# FAM20C Extracellular serine/threonine protein kinase FAM20C isoform X1, Sus scrofa [I3LU40]

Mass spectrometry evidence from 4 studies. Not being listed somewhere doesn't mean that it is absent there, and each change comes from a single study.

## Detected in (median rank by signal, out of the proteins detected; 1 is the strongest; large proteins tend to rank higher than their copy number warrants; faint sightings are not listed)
* blood plasma	#720 of 1000 (1 study)
* granulosa cells	#1700 of 3100 (1 study)
* anterior pituitary cells	#3500 of 6400 (1 study)

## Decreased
* abdominal sepsis with early APRV vs sham laparotomy, in blood plasma of female Yorkshire pigs depleted of abundant proteins, 36 h into the experiment: 2.1x (n=4)